Title: PSMB6, Proteasome subunit beta type-6 in Homo sapiens (entries 1 to 298 of 1195)

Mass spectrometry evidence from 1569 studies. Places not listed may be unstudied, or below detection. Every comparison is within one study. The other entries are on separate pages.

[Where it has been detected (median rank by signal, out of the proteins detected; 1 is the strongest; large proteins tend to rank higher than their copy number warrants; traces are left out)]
  IMR-90 cells [rank 9 of 7500 (1 study)]
  jejunal enteroids [rank 82 of 6700 (1 study)]
  QBI-293 cells [rank 200 of 7000 (1 study)]
  Mast97 cells [rank 300 of 8700 (1 study)]
  MAST109 cells [rank 310 of 8700 (1 study)]
  SK-MEL-2 cells [rank 270 of 6600 (1 study)]
  MFM223 and MDA-MB-231 cells [rank 300 of 6900 (1 study)]
  iPSC-derived dopaminergic neurons [rank 340 of 8800 (1 study)]
  LX-2 cells [rank 310 of 7300 (2 studies, 290 to 330)]
  LPS141 cells [rank 300 of 6600 (1 study)]
  differentiated neurons [rank 210 of 3200 (1 study)]
  Huh-7 Lunet cells [rank 190 of 2700 (1 study)]
  endometrial organoids [rank 120 of 1100 (1 study)]
  hepatic progenitor cells [rank 220 of 3400 (1 study)]
  iPSC-derived midbrain dopaminergic neurons [rank 320 of 6800 (2 studies, 260 to 370)]
  choroid plexus organoids [rank 310 of 6300 (1 study)]
  HEK293 Flp-In cells [rank 360 of 8400 (1 study)]
  KCNR cells [rank 380 of 8700 (1 study)]
  Flp-In 293 cells [rank 370 of 7700 (1 study)]
  intracranial artery [rank 87 of 420 (1 study)]
  embryo [rank 150 of 1200 (1 study)]
  lung adenocarcinoma cells [rank 330 of 5600 (3 studies, 250 to 860)]
  blood [rank 200 of 2000 (2 studies, 160 to 240)]
  limbal epithelial stem cells [rank 280 of 4100 (1 study)]
  kidney tubules [rank 320 of 5000 (1 study)]
  neuroepithelial stem cells [rank 260 of 3200 (1 study)]
  SW1463 cells [rank 420 of 8600 (1 study)]
  trophectoderm-like cells [rank 420 of 8600 (1 study)]
  maternal-fetal contact region [rank 160 of 1200 (1 study)]
  medulloblastoma tumor [rank 420 of 8300 (1 study)]
  right ventricle myocardium [rank 240 of 2600 (1 study)]
  Huh7 xenograft tumor (Homo sapiens with Mus musculus) [rank 310 of 4400 (1 study)]
  EA.hy926 cells [rank 430 of 7900 (2 studies, 300 to 550)]
  JHOC-5 cells [rank 410 of 6900 (2 studies, 320 to 490)]
  induced neurons [rank 380 of 5900 (5 studies, 240 to 3200)]
  A431 cells [rank 390 of 6200 (4 studies, 140 to 750)]
  cortical plate [rank 250 of 2600 (1 study)]
  HEK293A cells [rank 330 of 4400 (1 study)]
  ES-2 cells [rank 350 of 4800 (1 study)]
  stratum corneum [rank 300 of 3500 (1 study)]
  IGROV1 cells [rank 370 of 5200 (1 study)]
  NCI-H23 cells [rank 380 of 5400 (2 studies, 290 to 460)]
  NIH:OVCAR-3 cells [rank 360 of 4900 (1 study)]
  rectal cancer [rank 330 of 4000 (1 study)]
  hepatocyte-like cells [rank 300 of 3300 (1 study)]
  CHP-212 cells [rank 230 of 1900 (1 study)]
  induced hepatocytes [rank 400 of 5900 (1 study)]
  BLM cells [rank 470 of 7700 (1 study)]
  MD55A3 cells [rank 470 of 7700 (1 study)]
  SK-MEL-147 cells [rank 480 of 8000 (1 study)]
  melanoma [rank 470 of 7300 (3 studies, 160 to 2800)]
  hESC-derived organoids [rank 470 of 7200 (1 study)]
  left ventricle myocardium [rank 290 of 2700 (2 studies, 260 to 320)]
  brain organoids (Homo sapiens with Oropouche virus) [rank 400 of 5200 (1 study)]
  H1299 cells [rank 480 of 7300 (3 studies, 130 to 1000)]
  BE(2)-C cells [rank 420 of 5400 (2 studies, 340 to 500)]
  cerebellar white matter [rank 170 of 890 (1 study)]
  brainstem organoids [rank 320 of 3000 (1 study)]
  DU145 cells [rank 460 of 6200 (2 studies, 360 to 560)]
  lateral ganglionic eminence [rank 160 of 770 (1 study)]
  HAP1 cells [rank 490 of 7000 (12 studies, middle half 400 to 1500)]
  NT2 cells [rank 460 of 6100 (2 studies, 430 to 480)]
  induced pluripotent stem cells [rank 500 of 7200 (19 studies, middle half 390 to 1300)]
  KURAMOCHI cells [rank 420 of 5100 (1 study)]
  Ewing sarcoma cells [rank 500 of 7300 (1 study)]
  H9 embryonic stem cells [rank 400 of 4600 (1 study)]
  AC16 cells [rank 480 of 6500 (2 studies, 470 to 500)]
  dorsal subventricular zone [rank 170 of 770 (1 study)]
  gingival fibroblasts (Homo sapiens with Human alphaherpesvirus 1) [rank 440 of 5200 (1 study)]
  BEAS-2B cells [rank 310 of 2500 (3 studies, 280 to 570)]
  A2780 cells [rank 490 of 6100 (4 studies, 400 to 1200)]
  Merkel cell carcinoma xenograft tumor (Homo sapiens with Mus musculus) [rank 640 of 11000 (1 study)]
  ventricular zone [rank 320 of 2600 (1 study)]
  MV4-11 cells [rank 500 of 6300 (6 studies, 400 to 1400)]
  HFF-1 cells [rank 430 of 4700 (4 studies, 180 to 850)]
  lymphoma cell lines [rank 600 of 9100 (1 study)]
  LUHMES cells [rank 440 of 4700 (2 studies, 390 to 480)]
  epidermis of skin equivalent [rank 390 of 3700 (1 study)]
  skin dermal-epidermal junction [rank 200 of 920 (1 study)]
  bone marrow mesenchymal progenitor cells [rank 380 of 3500 (1 study)]
  striatum [rank 190 of 840 (1 study)]
  SaOS-2 cells [rank 470 of 5400 (2 studies, 220 to 720)]
  OV81.2 cells [rank 550 of 7200 (1 study)]
  K562 cells [rank 500 of 5900 (22 studies, middle half 330 to 750)]
  skull bone marrow [rank 430 of 4300 (1 study)]
  A375R cells [rank 500 of 5600 (1 study)]
  astrocytes [rank 420 of 4000 (3 studies, 350 to 1200)]
  iPSC-derived neural stem cells (Homo sapiens with Dengue virus) [rank 260 of 1500 (1 study)]
  iPSC-derived midbrain progenitor cells [rank 540 of 6700 (1 study)]
  pelvis bone marrow [rank 490 of 5500 (1 study)]
  PSN1 cells [rank 630 of 8900 (1 study)]
  spinal cord [rank 200 of 820 (1 study)]
  2-cell embryo [rank 530 of 6100 (1 study)]
  keratinocytes [rank 440 of 4100 (6 studies, 360 to 1300)]
  OECM-1 cells [rank 560 of 6700 (1 study)]
  AGS cells [rank 510 of 5300 (3 studies, 480 to 610)]
  alveoli [rank 260 of 1400 (1 study)]
  OCI-AML3 cells [rank 460 of 4300 (3 studies, 410 to 1500)]
  stem cell-derived islets [rank 480 of 4700 (1 study)]
  A549 cells (Homo sapiens with Influenza A virus) [rank 590 of 7100 (4 studies, 450 to 1900)]
  myocardium [rank 380 of 2800 (1 study)]
  jejunal mucosa [rank 570 of 6400 (1 study)]
  medial ganglionic eminence [rank 200 of 760 (1 study)]
  NT2-D1 cells [rank 500 of 4800 (1 study)]
  reticulocytes [rank 240 of 1200 (1 study)]
  hTERT-BJ-5ta fibroblasts [rank 350 of 2300 (1 study)]
  cerebellar cortex [rank 200 of 790 (1 study)]
  HSC-6 cells [rank 410 of 3200 (1 study)]
  neural progenitor cells [rank 550 of 5700 (5 studies, 340 to 1400)]
  MOLM-13 cells [rank 500 of 4800 (4 studies, 420 to 1400)]
  subplate [rank 210 of 830 (1 study)]
  vertebra bone marrow [rank 540 of 5400 (1 study)]
  iPSC-derived neurons [rank 600 of 6800 (6 studies, 350 to 2400)]
  ChiPS4 cells [rank 450 of 3900 (1 study)]
  H460 cells [rank 500 of 4800 (2 studies, 430 to 580)]
  143B cells [rank 490 of 4500 (1 study)]
  iPSC-derived neural stem cells [rank 290 of 1500 (1 study)]
  Purkinje cells [rank 430 of 3400 (1 study)]
  neurons [rank 570 of 5800 (1 study)]
  imBMEP-A cells [rank 450 of 3500 (1 study)]
  Huh7 cells (Homo sapiens with Zika virus) [rank 320 of 1800 (1 study)]
  HEK293 cells [rank 560 of 5500 (52 studies, middle half 340 to 810)]
  Hep3B2.1-7 cells [rank 620 of 6600 (1 study)]
  brain microvascular endothelial cells [rank 540 of 4900 (5 studies, 430 to 740)]
  iPSC-derived neural stem cells (Homo sapiens with Zika virus) [rank 300 of 1500 (1 study)]
  OVSAHO cells [rank 540 of 5000 (1 study)]
  RMG-1 cells [rank 390 of 2500 (1 study)]
  SCaBER cells [rank 570 of 5400 (1 study)]
  germinal vesicle oocytes [rank 600 of 6000 (1 study)]
  T24 cells [rank 510 of 4400 (4 studies, 47 to 1500)]
  neural stem cell spheroids [rank 400 of 2600 (1 study)]
  skin tumor [rank 630 of 6500 (1 study)]
  epidermal keratinocytes [rank 430 of 2900 (3 studies, 150 to 960)]
  hematopoietic stem cells [rank 460 of 3500 (1 study)]
  HUVEC [rank 620 of 6300 (6 studies, 180 to 1100)]
  colon goblet cells [rank 650 of 6800 (1 study)]
  brain endothelial cells [rank 730 of 8500 (1 study)]
  transplanted colon organoids [rank 540 of 4700 (1 study)]
  SW480 cells [rank 640 of 6500 (9 studies, middle half 570 to 1200)]
  HMEC-1 cells [rank 460 of 3300 (1 study)]
  PC-3 cells [rank 610 of 5800 (10 studies, middle half 380 to 930)]
  colorectal adenoma [rank 580 of 5200 (2 studies, 380 to 790)]
  anterior lens capsule [rank 600 of 5500 (1 study)]
  hTERT RPE-1 cells [rank 680 of 7100 (3 studies, 490 to 2000)]
  red blood cells [rank 180 of 520 (8 studies, middle half 160 to 200)]
  LNCaP cells [rank 570 of 5000 (8 studies, middle half 450 to 740)]
  intervertebral disc [rank 300 of 1400 (1 study)]
  iPSC-derived cardiomyocyte differentiation culture [rank 540 of 4400 (1 study)]
  cytotrophoblast progenitor cells [rank 440 of 2900 (1 study)]
  CaOV3 cells [rank 580 of 5000 (1 study)]
  articular chondrocytes [rank 700 of 7200 (1 study)]
  Huh7 cells (Homo sapiens with Dengue virus) [rank 350 of 1800 (1 study)]
  myoblasts (Homo sapiens with Zika virus) [rank 470 of 3300 (1 study)]
  cardiac organoids [rank 600 of 5200 (2 studies, 500 to 700)]
  infected red blood cells (Plasmodium falciparum with Homo sapiens) [rank 360 of 1900 (1 study)]
  T-REx-293 cells [rank 700 of 7100 (2 studies, 500 to 900)]
  A1847 cells [rank 550 of 4400 (1 study)]
  OE19 cells [rank 480 of 3200 (1 study)]
  liver metastasis [rank 700 of 7000 (1 study)]
  Caki-1 cells [rank 400 of 2200 (3 studies, 280 to 800)]
  MIA PaCa-2 cells [rank 600 of 5100 (13 studies, middle half 450 to 740)]
  coronary artery endothelial cells [rank 530 of 3900 (4 studies, 280 to 960)]
  OVCAR-8 cells [rank 660 of 6000 (3 studies, 310 to 1600)]
  double-positive cells [rank 650 of 5800 (1 study)]
  intestinal organoid monolayers (Homo sapiens with microbial community) [rank 680 of 6300 (1 study)]
  pancreas [rank 510 of 3600 (6 studies, 100 to 730)]
  KM12SM cells [rank 700 of 6700 (1 study)]
  VL-17A cells [rank 670 of 6100 (1 study)]
  iPSC-derived astrocytes [rank 710 of 6800 (4 studies, 490 to 2400)]
  MEG-01 cells [rank 740 of 7300 (2 studies, 560 to 920)]
  A549 cells [rank 680 of 6200 (31 studies, middle half 480 to 1100)]
  exocrine pancreas parenchyma [rank 430 of 2500 (1 study)]
  skin organoid epidermis [rank 730 of 7100 (1 study)]
  sperm [rank 440 of 2600 (9 studies, middle half 200 to 740)]
  RD cells [rank 770 of 7700 (2 studies, 740 to 800)]
  SCC-25 cells [rank 500 of 3300 (1 study)]
  SW620 cells [rank 710 of 6500 (5 studies, 440 to 1400)]
  SH-SY5Y cells [rank 740 of 7100 (15 studies, middle half 420 to 1300)]
  HMy2.C1R cells [rank 780 of 7700 (1 study)]
  cardiac fibroblasts [rank 560 of 3900 (1 study)]
  thyroid gland [rank 560 of 4000 (3 studies, 420 to 860)]
  HepG2 cells [rank 680 of 5800 (21 studies, middle half 470 to 1500)]
  HT-1080 cells [rank 630 of 5000 (5 studies, 260 to 1500)]
  NCI-H2030 cells [rank 670 of 5600 (2 studies, 500 to 840)]
  small airway [rank 460 of 2600 (1 study)]
  H1944 cells [rank 460 of 2700 (1 study)]
  cardiac endothelial cells [rank 820 of 8400 (1 study)]
  epithelial cells [rank 480 of 2900 (1 study)]
  subcutaneous adipose tissue [rank 500 of 3100 (4 studies, 370 to 820)]
  skeletal muscle organoids [rank 270 of 920 (1 study)]
  pluripotent stem cells [rank 680 of 5600 (1 study)]
  SNU-423 cells [rank 740 of 6600 (1 study)]
  NCI-H1975 cells [rank 680 of 5500 (2 studies, 570 to 780)]
  myoblasts [rank 470 of 2700 (2 studies, 450 to 500)]
  SCC61 cells [rank 530 of 3300 (1 study)]
  MNT-1 cells [rank 700 of 5800 (2 studies, 560 to 830)]
  sweat [rank 280 of 920 (2 studies)]
  H4 neuroglioma cells [rank 540 of 3500 (1 study)]
  MUTZ-3 cells [rank 600 of 4200 (1 study)]
  Panc-1 cells [rank 690 of 5600 (8 studies, middle half 520 to 880)]
  primary hepatocytes [rank 650 of 4900 (3 studies, 430 to 900)]
  BJ-5ta cells [rank 740 of 6400 (1 study)]
  PC-3 and PC-3M cells [rank 480 of 2600 (1 study)]
  IMR-32 cells [rank 520 of 3200 (1 study)]
  substantia nigra [rank 640 of 4800 (3 studies, 530 to 680)]
  NCI-H838 cells [rank 520 of 3100 (1 study)]
  liver endothelial cells [rank 850 of 8400 (1 study)]
  LS1034 cells [rank 840 of 7900 (1 study)]
  A375 cells [rank 710 of 5600 (16 studies, middle half 520 to 970)]
  frontal lobe [rank 510 of 3000 (1 study)]
  Huh7 cells (Homo sapiens with Poliovirus) [rank 400 of 1800 (1 study)]
  dermal lymphatic endothelial cells [rank 650 of 4600 (1 study)]
  lung endothelial cells [rank 880 of 8500 (1 study)]
  MCF10A cells [rank 560 of 3400 (11 studies, middle half 510 to 730)]
  melanoma tumor [rank 500 of 2700 (1 study)]
  3D intestinal model [rank 310 of 1100 (1 study)]
  stem cell-derived cerebral organoids [rank 720 of 5600 (1 study)]
  HEK293T cells [rank 690 of 5100 (48 studies, middle half 420 to 1200)]
  SUP-T1 cells [rank 500 of 2700 (2 studies, 490 to 520)]
  lymph node perfusate [rank 370 of 1500 (1 study)]
  exocrine pancreas [rank 740 of 5800 (2 studies, 480 to 1000)]
  MCF7 cells [rank 640 of 4200 (35 studies, middle half 400 to 1100)]
  OMM2.5 cells [rank 560 of 3400 (1 study)]
  Huh7 cells [rank 810 of 6900 (13 studies, middle half 590 to 950)]
  HT-29 cells [rank 830 of 7100 (6 studies, 450 to 3300)]
  pheochromocytoma cells [rank 590 of 3600 (1 study)]
  LN-18 cells [rank 470 of 2300 (1 study)]
  neural retina [rank 280 of 810 (1 study)]
  KM12C cells [rank 810 of 6800 (1 study)]
  MO3.13 cells [rank 420 of 1800 (4 studies, 330 to 920)]
  gingival epithelial cells [rank 330 of 1100 (1 study)]
  Ramos cells [rank 670 of 4500 (5 studies, 360 to 1200)]
  intestine [rank 510 of 2600 (1 study)]
  WM239A cells [rank 850 of 7200 (1 study)]
  U1 cells (Homo sapiens with Human immunodeficiency virus 1) [rank 810 of 6400 (1 study)]
  pancreatic cancer cell lines [rank 600 of 3500 (1 study)]
  NCI-H292 cells [rank 450 of 2000 (1 study)]
  CA1 region of hippocampus [rank 740 of 5300 (1 study)]
  neural stem cells [rank 920 of 8400 (2 studies, 540 to 1300)]
  dermal fibroblasts [rank 740 of 5300 (10 studies, middle half 660 to 890)]
  medulloblastoma [rank 890 of 7700 (2 studies, 400 to 1400)]
  SK-N-BE(2) cells [rank 830 of 6600 (2 studies, 400 to 1300)]
  DLD-1 cells [rank 640 of 3800 (9 studies, middle half 450 to 760)]
  bone marrow mesenchymal stem cells [rank 650 of 4000 (3 studies, 520 to 2900)]
  prostate cancer cells [rank 870 of 7100 (3 studies, 430 to 1200)]
  HPB-ALL cells [rank 590 of 3200 (1 study)]
  heart [rank 610 of 3500 (4 studies, 470 to 780)]
  SK-N-BE(2)-C cells [rank 710 of 4700 (1 study)]
  kidney endothelial cells [rank 960 of 8500 (1 study)]
  alveolar type 2 epithelial cells [rank 530 of 2600 (1 study)]
  HGEK-16 gingival keratinocytes (Homo sapiens with Aggregatibacter aphrophilus with Aggregatibacter actinomycetemcomitans) [rank 600 of 3300 (1 study)]
  SK-OV-3 cells [rank 690 of 4400 (4 studies, 390 to 1200)]
  OVCAR-3 cells [rank 890 of 7300 (3 studies, 770 to 1200)]
  teratoma [rank 610 of 3400 (1 study)]
  JSQ-3 cells [rank 600 of 3300 (1 study)]
  blood outgrowth endothelial cells [rank 960 of 8300 (1 study)]
  LS180 cells [rank 1100 of 11000 (1 study)]
  lung airway cells [rank 410 of 1500 (1 study)]
  U-87 MG cells [rank 760 of 5200 (4 studies, 520 to 1300)]
  HGEK-16 gingival keratinocytes (Homo sapiens with Aggregatibacter aphrophilus) [rank 610 of 3300 (1 study)]
  CuFi-5 cells [rank 640 of 3700 (1 study)]
  perirhinal cortex [rank 740 of 4900 (1 study)]
  jejunal enterocytes [rank 830 of 6200 (1 study)]
  umbilical vein endothelial cells [rank 690 of 4100 (6 studies, 330 to 1400)]
  pancreatic neuroendocrine neoplasm [rank 900 of 7000 (1 study)]
  HGEK-16 gingival keratinocytes (Homo sapiens with Aggregatibacter actinomycetemcomitans) [rank 620 of 3300 (1 study)]
  pelvis [rank 790 of 5400 (1 study)]
  microglia [rank 920 of 7200 (1 study)]
  Huh1 cells [rank 830 of 5900 (2 studies, 430 to 1200)]
  gingival crevicular fluid (Homo sapiens with microbial community) [rank 540 of 2500 (1 study)]
  aortic valve [rank 680 of 3800 (1 study)]
  aortic endothelial cells [rank 860 of 6100 (2 studies, 660 to 1000)]
  iPSC-derived astrocytes (Homo sapiens with JC polyomavirus) [rank 950 of 7600 (1 study)]
  2102Ep cells [rank 620 of 3200 (1 study)]
  esophagus [rank 640 of 3400 (5 studies, 510 to 1400)]
  Calu-3 cells [rank 950 of 7400 (2 studies, 420 to 1500)]
  iPSC-derived podocytes [rank 640 of 3400 (1 study)]
  leukemic stem/progenitor cells [rank 980 of 7800 (1 study)]
  UMRC-2 cells [rank 540 of 2400 (1 study)]
  meningioma [rank 510 of 2100 (1 study)]
  gastric tumor stroma [rank 440 of 1500 (1 study)]
  HFF-1 cells (Homo sapiens with Monkeypox virus) [rank 610 of 3000 (1 study)]
  adrenal gland [rank 890 of 6300 (3 studies, 710 to 1000)]
  Jurkat cells [rank 880 of 6200 (17 studies, middle half 430 to 980)]
  entorhinal cortex [rank 780 of 4800 (1 study)]
  epithelium overlying fibroblastic foci [rank 560 of 2500 (1 study)]
  bile [rank 510 of 2000 (2 studies, 310 to 700)]
  nasal epithelium ALI culture (Homo sapiens with Severe acute respiratory syndrome coronavirus 2) [rank 740 of 4300 (1 study)]
  nasal epithelium ALI culture [rank 740 of 4300 (1 study)]
  bronchoalveolar lavage fluid [rank 480 of 1800 (3 studies, 160 to 2000)]
  mesenchymal stem cells [rank 780 of 4800 (4 studies, 750 to 2700)]
  testicular peritubular cells [rank 570 of 2600 (2 studies)]
  H292 cells [rank 460 of 1700 (1 study)]
  cholangiocytes [rank 980 of 7500 (1 study)]
  HD-MB03 cells [rank 750 of 4300 (2 studies, 740 to 760)]
  3D intestinal model (Homo sapiens with Entamoeba histolytica) [rank 400 of 1200 (1 study)]
  skin [rank 650 of 3200 (10 studies, middle half 460 to 960)]
  LGG275 astrocytoma cells [rank 840 of 5300 (1 study)]